## Kinesin light chain 1 (KLC1), Chlorocebus sabaeus [A0A0D9RC21]

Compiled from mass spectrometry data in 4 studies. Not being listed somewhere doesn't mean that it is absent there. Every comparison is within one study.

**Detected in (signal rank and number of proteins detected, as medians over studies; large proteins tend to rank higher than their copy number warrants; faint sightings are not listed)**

* Vero E6 cells: rank 520 of 5100 (2 studies, 390 to 640)
* Vero E6 cells (Chlorocebus sabaeus with Severe acute respiratory syndrome coronavirus 2): rank 610 of 4400 (3 studies, 590 to 2300)
* COS-7 cells: rank 2100 of 7900 (1 study)